A0A0D9S700, Zinc finger Ran-binding domain-containing protein 2, Chlorocebus sabaeus

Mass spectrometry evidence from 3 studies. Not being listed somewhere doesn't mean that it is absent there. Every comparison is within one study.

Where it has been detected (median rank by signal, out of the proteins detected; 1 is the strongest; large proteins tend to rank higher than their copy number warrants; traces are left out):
  Vero E6 cells — rank 1900 of 6100 (1 study)
  Vero E6 cells (Chlorocebus sabaeus with Severe acute respiratory syndrome coronavirus 2) — rank 2100 of 5200 (2 studies, 1500 to 2700)
  COS-7 cells — rank 2800 of 7900 (1 study)